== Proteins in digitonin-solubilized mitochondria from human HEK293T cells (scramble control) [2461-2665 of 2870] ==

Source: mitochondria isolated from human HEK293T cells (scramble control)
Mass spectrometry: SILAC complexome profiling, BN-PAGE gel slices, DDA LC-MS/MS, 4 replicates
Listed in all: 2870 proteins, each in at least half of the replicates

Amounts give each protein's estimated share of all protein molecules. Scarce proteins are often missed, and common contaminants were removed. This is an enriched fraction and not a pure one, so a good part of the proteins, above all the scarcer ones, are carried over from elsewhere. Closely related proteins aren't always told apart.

2461. SLC9A6 – Sodium/hydrogen exchanger  2.6 ppm, seen in 3 of 4
2462. GFUS – GDP-L-fucose synthase  2.6 ppm
2463. METTL9 – Protein-L-histidine N-pros-methyltransferase  2.6 ppm, annotated in: endoplasmic reticulum and mitochondrion
2464. ST7 – Suppressor of tumorigenicity 7 protein  2.6 ppm, annotated in: membrane
2465. LPCAT2 – Lysophosphatidylcholine acyltransferase 2  2.6 ppm, annotated in: endoplasmic reticulum and Golgi
2466. MYBBP1A – MYB binding protein 1a  2.6 ppm
2467. B3GAT3 – Galactosylgalactosylxylosylprotein 3-beta-glucuronosyltransferase  2.6 ppm, seen in 3 of 4
2468. SNU13 – Ribonucloprotein  2.6 ppm
2469. EPHA2 – Ephrin type-A receptor 2  2.5 ppm, annotated in: cell membrane and cell projection
2470. TTC17 – Tetratricopeptide repeat protein 17  2.5 ppm, annotated in: cytoplasm and cell membrane
2471. STXBP2 – Syntaxin-binding protein 2  2.5 ppm
2472. YIPF6 – Protein YIPF6  2.5 ppm, annotated in: Golgi
2473. SLC39A10 – Zinc transporter ZIP10  2.5 ppm, annotated in: cell membrane and apical cell membrane
2474. ITFG1 – T-cell immunomodulatory protein  2.4 ppm, annotated in: secreted and membrane
2475. CRKL – Crk-like protein  2.4 ppm
2476. LRIG2 – Leucine-rich repeats and immunoglobulin-like domains protein 2  2.4 ppm, annotated in: cell membrane and cytoplasm
2477. METTL8 – tRNA N(3)-methylcytidine methyltransferase  2.4 ppm
2478. SELENOO – Protein adenylyltransferase SelO, mitochondrial  2.4 ppm, annotated in: mitochondrion
2479. VEZT – Vezatin  2.4 ppm
2480. ZDHHC6 – Palmitoyltransferase  2.4 ppm
2481. COPS4 – COP9 constitutive photomorphogenic-like protein subunit 4 isoform 2  2.4 ppm
2482. LAMB2 – Laminin subunit beta-2  2.4 ppm, annotated in: secreted and extracellular space
2483. TWF2 – Twinfilin actin binding protein 2  2.4 ppm
2484. FSTL1 – Follistatin-related protein 1  2.4 ppm, annotated in: secreted
2485. OXLD1 – Oxidoreductase-like domain-containing protein 1  2.4 ppm
2486. SLC27A2 – Long-chain fatty acid transport protein 2  2.3 ppm, annotated in: endoplasmic reticulum and peroxisome
2487. GPR107 – G protein-coupled receptor 107  2.3 ppm
2488. ZFYVE27 – Protrudin  2.3 ppm, annotated in: recycling endosome membrane and endoplasmic reticulum
2489. PPP1R7 – Protein phosphatase 1 regulatory subunit 7  2.3 ppm, annotated in: nucleus
2490. SUMO1 – Small ubiquitin like modifier 1  2.3 ppm
2491. SLC7A3 – Cationic amino acid transporter 3  2.3 ppm, annotated in: cell membrane
2492. TMEM41B – Transmembrane protein 41B  2.3 ppm, seen in 3 of 4, annotated in: endoplasmic reticulum and endomembrane system
2493. ATP1B2 – Sodium/potassium-transporting ATPase subunit beta-2  2.3 ppm, annotated in: cell membrane
2494. EPS15L1 – Epidermal growth factor receptor pathway substrate 15 like 1  2.3 ppm
2495. TRAPPC3 – Trafficking protein particle complex subunit  2.3 ppm
2496. SPTBN2 – Spectrin beta chain  2.3 ppm
2497. LSM14B – Protein LSM14 homolog B  2.3 ppm, seen in 3 of 4, annotated in: cytoplasm and cytoplasmic ribonucleoprotein granule
2498. CAMKV – CaM kinase like vesicle associated  2.2 ppm
2499. ATG9A – Autophagy-related protein 9A  2.2 ppm, annotated in: preautophagosomal structure membrane and cytoplasmic vesicle
2500. USP5 – Ubiquitin carboxyl-terminal hydrolase 5  2.2 ppm, annotated in: cytoplasm and stress granule
2501. AHNAK – Neuroblast differentiation-associated protein AHNAK  2.2 ppm, annotated in: nucleus
2502. TIPRL – TIP41-like protein  2.2 ppm, seen in 3 of 4, annotated in: cytoplasm
2503. CENPF – Centromere protein F  2.2 ppm, annotated in: cytoplasm and perinuclear region
2504. SEC24B – Protein transport protein Sec24B  2.2 ppm, annotated in: cytoplasmic vesicle and copii-coated vesicle membrane
2505. QSOX2 – Sulfhydryl oxidase 2  2.2 ppm, annotated in: membrane and secreted
2506. UBXN1 – UBX domain protein 1  2.1 ppm
2507. LEMD2 – LEM domain-containing protein 2  2.1 ppm, annotated in: nucleus and cytoplasm
2508. ATRN – Attractin  2.1 ppm, annotated in: cell membrane and secreted
2509. A0A087WZ62 – Mannosyltransferase  2.1 ppm
2510. PNPLA8 – Patatin like phospholipase domain containing 8  2.1 ppm
2511. QNG1 – Queuosine 5'-phosphate N-glycosylase/hydrolase  2.1 ppm
2512. RRM1 – Ribonucleoside-diphosphate reductase large subunit  2.1 ppm, annotated in: cytoplasm
2513. FMR1 – Fragile X messenger ribonucleoprotein 1  2.1 ppm, annotated in: cytoplasm and cytoplasmic ribonucleoprotein granule
2514. FLRT3 – Leucine-rich repeat transmembrane protein FLRT3  2.1 ppm, annotated in: cell membrane and presynaptic cell membrane
2515. POMT1 – Protein O-mannosyl-transferase 1  2.1 ppm, annotated in: endoplasmic reticulum
2516. PEDS1-UBE2V1 – HCG2044781  2.1 ppm, seen in 2 of 4
2517. CUL5 – Cullin-5  2 ppm, annotated in: nucleus
2518. TRMT1 – tRNA (guanine(26)-N(2))-dimethyltransferase  2 ppm, annotated in: mitochondrion and nucleus
2519. SLC9A1 – Sodium/hydrogen exchanger 1  2 ppm, annotated in: cell membrane and basolateral cell membrane
2520. CHMP4B – Charged multivesicular body protein 4b  2 ppm, annotated in: cytoplasm and cytosol
2521. CRELD2 – Protein disulfide isomerase CRELD2  2 ppm, annotated in: endoplasmic reticulum
2522. AP3B1 – AP-3 complex subunit beta  2 ppm
2523. MTFMT – Methionyl-tRNA formyltransferase, mitochondrial  2 ppm, annotated in: mitochondrion
2524. IFNGR1 – Interferon gamma receptor 1  2 ppm
2525. DYNC1LI2 – Cytoplasmic dynein 1 light intermediate chain 2  2 ppm, annotated in: cytoplasm and cytoskeleton
2526. MYO1C – Myosin IC  2 ppm
2527. CLTB – Clathrin light chain B  2 ppm, seen in 3 of 4, annotated in: cytoplasmic vesicle membrane and membrane
2528. SLC39A6 – Zinc transporter ZIP6  2 ppm, annotated in: cell membrane and cell projection
2529. MYO1B – Myosin IB  2 ppm
2530. GLUD2 – Glutamate dehydrogenase 2, mitochondrial  2 ppm, annotated in: mitochondrion
2531. PRKAG1 – Protein kinase AMP-activated non-catalytic subunit gamma 1  2 ppm, seen in 3 of 4
2532. NPLOC4 – Nuclear protein localization protein 4 homolog  2 ppm, annotated in: cytoplasm and cytosol
2533. ANXA11 – Annexin A11  2 ppm, seen in 3 of 4, annotated in: cytoplasm and melanosome
2534. BAG6 – Large proline-rich protein BAG6  2 ppm, annotated in: cytoplasm and cytosol
2535. GOLGA5 – Golgin subfamily A member 5  1.9 ppm, annotated in: Golgi
2536. CDS1 – Phosphatidate cytidylyltransferase 1  1.9 ppm, annotated in: endoplasmic reticulum
2537. RSAD1 – Radical S-adenosyl methionine domain-containing protein 1, mitochondrial  1.9 ppm, annotated in: mitochondrion
2538. LDAH – Lipid droplet-associated hydrolase  1.9 ppm
2539. COPE – Coatomer subunit epsilon  1.9 ppm
2540. RPUSD4 – Pseudouridylate synthase RPUSD4, mitochondrial  1.9 ppm, annotated in: mitochondrion and nucleus
2541. CCDC8 – Coiled-coil domain-containing protein 8  1.9 ppm, annotated in: cytoplasm and cytoskeleton
2542. ANKLE2 – Ankyrin repeat and LEM domain-containing protein 2  1.9 ppm, annotated in: endoplasmic reticulum
2543. MAP2K2 – Dual specificity mitogen-activated protein kinase kinase 2  1.9 ppm, annotated in: cytoplasm and membrane
2544. ADGRL2 – Adhesion G protein-coupled receptor L2  1.9 ppm
2545. CDC42BPA – non-specific serine/threonine protein kinase  1.9 ppm
2546. NUP88 – Nuclear pore complex protein Nup88  1.9 ppm, annotated in: nucleus and nuclear pore complex
2547. SLK – STE20-like serine/threonine-protein kinase  1.8 ppm, annotated in: cytoplasm
2548. OSBPL3 – Oxysterol-binding protein-related protein 3  1.8 ppm, annotated in: endoplasmic reticulum and cytoplasm
2549. CUL1 – Cullin 1  1.8 ppm
2550. ELOVL4 – Very long chain fatty acid elongase 4  1.8 ppm, annotated in: endoplasmic reticulum
2551. IDH1 – Isocitrate dehydrogenase [NADP] cytoplasmic  1.8 ppm, annotated in: cytoplasm and cytosol
2552. SLC26A11 – Sodium-independent sulfate anion transporter  1.8 ppm, annotated in: cell membrane and lysosome
2553. HUWE1 – E3 ubiquitin-protein ligase HUWE1  1.8 ppm, annotated in: cytoplasm and nucleus
2554. CDC42EP1 – Cdc42 effector protein 1  1.8 ppm, annotated in: endomembrane system and cytoplasm
2555. CIT – Citron Rho-interacting kinase  1.8 ppm, annotated in: cytoplasm
2556. NUDT12 – NAD-capped RNA hydrolase NUDT12  1.8 ppm, annotated in: cytoplasm and peroxisome
2557. GMPS – GMP synthase [glutamine-hydrolyzing]  1.8 ppm, annotated in: cytoplasm and cytosol
2558. STEAP3 – Metalloreductase STEAP3  1.8 ppm, seen in 3 of 4, annotated in: endosome membrane
2559. APOE – Apolipoprotein E  1.8 ppm, annotated in: secreted and extracellular space
2560. RBM12 – RNA-binding protein 12  1.8 ppm, annotated in: nucleus
2561. SLC19A2 – Thiamine transporter 1  1.8 ppm
2562. ARF5 – ADP-ribosylation factor 5  1.7 ppm, annotated in: Golgi and cytoplasm
2563. ALAS1 – 5-aminolevulinate synthase, non-specific, mitochondrial  1.7 ppm, annotated in: mitochondrion
2564. PTPA – Serine/threonine-protein phosphatase 2A activator  1.7 ppm
2565. NMD3 – 60S ribosomal export protein NMD3  1.6 ppm
2566. DPCD – Protein DPCD  1.6 ppm
2567. RGS10 – Regulator of G-protein signaling 10  1.6 ppm, annotated in: cytoplasm and cytosol
2568. NIPA1 – Magnesium transporter NIPA1  1.6 ppm, seen in 3 of 4, annotated in: cell membrane and early endosome
2569. SH3GLB1 – Endophilin-B1  1.6 ppm
2570. DDAH2 – Putative hydrolase DDAH2  1.6 ppm, seen in 3 of 4, annotated in: cytoplasm and mitochondrion
2571. PLCB3 – 1-phosphatidylinositol 4,5-bisphosphate phosphodiesterase beta-3  1.6 ppm, annotated in: cytoplasm and membrane
2572. ATP7A – Copper-transporting ATPase 1  1.5 ppm, annotated in: Golgi and cell membrane
2573. TMEM63A – Mechanosensitive cation channel TMEM63A  1.5 ppm, annotated in: lysosome and early endosome membrane
2574. DDB1 – DNA damage-binding protein 1  1.5 ppm
2575. AP3D1 – AP-3 complex subunit delta-1  1.5 ppm, annotated in: cytoplasm and Golgi
2576. G3BP2 – Ras GTPase-activating protein-binding protein 2  1.5 ppm, seen in 3 of 4, annotated in: cytoplasm and stress granule
2577. CTPS1 – CTP synthase  1.5 ppm
2578. SNX27 – Sorting nexin 27  1.5 ppm
2579. ABCB6 – ATP-binding cassette sub-family B member 6  1.5 ppm, seen in 3 of 4, annotated in: cell membrane and mitochondrion
2580. EIF4E2 – Eukaryotic translation initiation factor 4E family member 2  1.5 ppm
2581. MAT2B – Methionine adenosyltransferase 2 subunit beta  1.5 ppm, seen in 3 of 4
2582. MACO1 – Macoilin  1.4 ppm, seen in 3 of 4, annotated in: nucleus and cell projection
2583. HLA-DQB1 – HLA class II histocompatibility antigen, DQ beta 1 chain  1.4 ppm, annotated in: cell membrane and endoplasmic reticulum
2584. XPO1 – Exportin 1  1.4 ppm, seen in 3 of 4
2585. TALDO1 – Transaldolase  1.4 ppm
2586. PHPT1 – 14 kDa phosphohistidine phosphatase  1.4 ppm, annotated in: cytoplasm
2587. KLRG2 – Killer cell lectin-like receptor subfamily G member 2  1.4 ppm, annotated in: membrane
2588. SEC23B – Protein transport protein Sec23B  1.4 ppm, annotated in: cytoplasmic vesicle and copii-coated vesicle membrane
2589. CNOT9 – CCR4-NOT transcription complex subunit 9  1.4 ppm, annotated in: nucleus and cytoplasm
2590. EPHB2 – receptor protein-tyrosine kinase  1.4 ppm
2591. ARHGEF2 – Rho guanine nucleotide exchange factor 2  1.4 ppm
2592. NDRG1 – Protein NDRG1  1.4 ppm, annotated in: cytoplasm and cytosol
2593. DUS2 – Dihydrouridine synthase 2  1.4 ppm
2594. POMT2 – Dolichyl-phosphate-mannose--protein mannosyltransferase  1.4 ppm
2595. COA4 – Cytochrome c oxidase assembly factor 4 homolog, mitochondrial  1.4 ppm, annotated in: mitochondrion
2596. MAP2K1 – Mitogen-activated protein kinase kinase 1  1.4 ppm
2597. PTPRN2 – Receptor-type tyrosine-protein phosphatase N2  1.4 ppm, seen in 2 of 4, annotated in: cytoplasmic vesicle and secretory vesicle membrane
2598. EIF2S2 – Eukaryotic translation initiation factor 2 subunit 2  1.4 ppm, annotated in: cytoplasm and cytosol
2599. CEP250 – Centrosomal protein 250  1.4 ppm
2600. INSR – Insulin receptor  1.4 ppm, annotated in: cell membrane and late endosome
2601. PARD6B – Partitioning defective 6 homolog beta  1.4 ppm, annotated in: cytoplasm and cell membrane
2602. NR2F6 – Nuclear receptor subfamily 2 group F member 6  1.4 ppm, annotated in: nucleus
2603. SEPHS1 – Selenide, water dikinase 1  1.3 ppm, seen in 3 of 4, annotated in: cell membrane and nucleus
2604. PPFIA1 – PTPRF interacting protein alpha 1  1.3 ppm
2605. UPF1 – Regulator of nonsense transcripts 1  1.3 ppm, annotated in: cytoplasm and p-body
2606. PCNX3 – Pecanex-like protein 3  1.3 ppm, annotated in: membrane
2607. MYH14 – Myosin-14  1.3 ppm
2608. SLC25A23 – Solute carrier family 25 member 23  1.3 ppm
2609. CAMK2G – Calcium/calmodulin-dependent protein kinase type II subunit gamma  1.3 ppm, annotated in: sarcoplasmic reticulum membrane
2610. GPM6B – Glycoprotein M6B  1.3 ppm
2611. ECPAS – Proteasome adapter and scaffold protein ECM29  1.3 ppm, annotated in: endoplasmic reticulum and endosome
2612. RUSF1 – RUS family member 1  1.3 ppm
2613. MAPK3 – Mitogen-activated protein kinase  1.3 ppm
2614. ATP11A – Phospholipid-transporting ATPase  1.3 ppm
2615. E9PRC5 – Uncharacterized protein  1.3 ppm
2616. RNF139 – E3 ubiquitin-protein ligase RNF139  1.3 ppm, annotated in: endoplasmic reticulum
2617. A0A1W2PQ13 – Major facilitator superfamily domain containing 14A  1.3 ppm
2618. CKAP5 – Cytoskeleton-associated protein 5  1.3 ppm, annotated in: cytoplasm and cytoskeleton
2619. USO1 – General vesicular transport factor p115  1.3 ppm, annotated in: cytoplasm and cytosol
2620. COPS3 – COP9 signalosome subunit 3  1.2 ppm, seen in 3 of 4
2621. TMEM209 – Transmembrane protein 209  1.2 ppm, seen in 3 of 4, annotated in: membrane and nucleus
2622. DMBT1 – Deleted in malignant brain tumors 1 protein  1.2 ppm
2623. SEPTIN9 – Septin-9  1.2 ppm, annotated in: cytoplasm and cytoskeleton
2624. DTD1 – D-aminoacyl-tRNA deacylase 1  1.2 ppm, annotated in: nucleus and cytoplasm
2625. RTN1 – Reticulon-1  1.2 ppm, annotated in: endoplasmic reticulum and Golgi
2626. UBTD2 – Ubiquitin domain-containing protein 2  1.2 ppm, seen in 2 of 4, annotated in: cytoplasm
2627. NUP93 – Nuclear pore complex protein Nup93  1.2 ppm
2628. RAB39A – Ras-related protein Rab-39A  1.2 ppm, annotated in: cell membrane and cytoplasmic vesicle
2629. PEX19 – Peroxisomal biogenesis factor 19  1.2 ppm
2630. LUC7L – LUC7 like  1.2 ppm
2631. SMPD4 – Sphingomyelin phosphodiesterase 4  1.2 ppm, annotated in: endoplasmic reticulum and Golgi
2632. TRPM4 – Transient receptor potential cation channel subfamily M member 4  1.2 ppm, annotated in: cell membrane and endoplasmic reticulum
2633. TM7SF3 – Transmembrane 7 superfamily member 3  1.2 ppm
2634. MGAT2 – Alpha-1,6-mannosyl-glycoprotein 2-beta-N-acetylglucosaminyltransferase  1.2 ppm, seen in 3 of 4, annotated in: Golgi
2635. UGP2 – UTP--glucose-1-phosphate uridylyltransferase  1.1 ppm, seen in 3 of 4
2636. ACOT7 – Cytosolic acyl coenzyme A thioester hydrolase  1.1 ppm, seen in 3 of 4, annotated in: cytoplasm and cytosol
2637. SLC12A9 – Solute carrier family 12 member 9  1.1 ppm, seen in 3 of 4, annotated in: cell membrane and lysosome
2638. ITGA7 – Integrin subunit alpha 7  1.1 ppm
2639. FLOT2 – Flotillin  1.1 ppm
2640. TBC1D10B – TBC1 domain family member 10B  1.1 ppm, annotated in: cytoplasm and cell membrane
2641. LRRC8D – Volume-regulated anion channel subunit LRRC8D  1.1 ppm, annotated in: cell membrane and endoplasmic reticulum
2642. HERPUD2 – Homocysteine-responsive endoplasmic reticulum-resident ubiquitin-like domain member 2 protein  1.1 ppm, annotated in: membrane
2643. LRRC40 – Leucine-rich repeat-containing protein 40  1.1 ppm
2644. H0YHG0 – DnaJ homolog subfamily C member 14  1.1 ppm
2645. ATP2C1 – P-type Ca(2+) transporter  1.1 ppm
2646. MIGA2 – Mitoguardin 2  1.1 ppm, annotated in: mitochondrion
2647. LGALS7 – Galectin-7  1.1 ppm, seen in 2 of 4, annotated in: cytoplasm and nucleus
2648. NUP214 – Nucleoporin 214  1.1 ppm
2649. LRP1 – Prolow-density lipoprotein receptor-related protein 1  1 ppm, annotated in: cell membrane and membrane
2650. TTLL12 – Tubulin--tyrosine ligase-like protein 12  1 ppm, seen in 3 of 4, annotated in: cytoplasm and midbody
2651. GTF2B – Transcription initiation factor IIB  1 ppm, annotated in: nucleus and chromosome
2652. SEC31A – SEC31 homolog A, COPII coat complex component  1 ppm
2653. KIDINS220 – Kinase D-interacting substrate of 220 kDa  1 ppm, annotated in: membrane and late endosome
2654. VPS16 – Vacuolar protein sorting-associated protein 16 homolog  1 ppm, annotated in: late endosome membrane and lysosome
2655. SETD7 – Histone-lysine N-methyltransferase SETD7  1 ppm, seen in 3 of 4, annotated in: nucleus and chromosome
2656. EXOSC2 – Ribosomal RNA-processing protein 4  1 ppm, seen in 3 of 4
2657. RAD23B – UV excision repair protein RAD23 homolog B  0.99 ppm, annotated in: nucleus and cytoplasm
2658. IGSF3 – Immunoglobulin superfamily member 3  0.99 ppm, annotated in: membrane
2659. PUM1 – Pumilio RNA binding family member 1  0.97 ppm
2660. DMD – Dystrophin  0.96 ppm
2661. GAA – Lysosomal alpha-glucosidase  0.96 ppm, annotated in: lysosome
2662. EFTUD2 – 116 kDa U5 small nuclear ribonucleoprotein component  0.95 ppm, annotated in: nucleus
2663. DLG3 – Discs large MAGUK scaffold protein 3  0.95 ppm
2664. NUP98 – Nuclear pore complex protein Nup98-Nup96  0.95 ppm, annotated in: nucleus and nuclear pore complex
2665. TRIP11 – Thyroid receptor-interacting protein 11  0.95 ppm, annotated in: Golgi and cytoplasm